# Equus caballus 40S ribosomal protein S24 (RPS24)

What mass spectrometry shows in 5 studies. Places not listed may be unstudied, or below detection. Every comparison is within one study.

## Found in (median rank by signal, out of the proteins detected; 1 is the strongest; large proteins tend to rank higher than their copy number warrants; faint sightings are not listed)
articular cartilage	rank 420 of 3000 (1 study)
endometrium	rank 820 of 2000 (1 study)
left ventricle	rank 1400 of 4500 (1 study)
right ventricle	rank 1500 of 4600 (1 study)
right atrium	rank 1600 of 4800 (1 study)
left atrium	rank 1700 of 4500 (1 study)
superficial digital flexor tendon	rank 2100 of 4600 (1 study)
myofibroblasts	rank 1800 of 3200 (1 study)
common digital extensor tendon	rank 2300 of 3800 (1 study)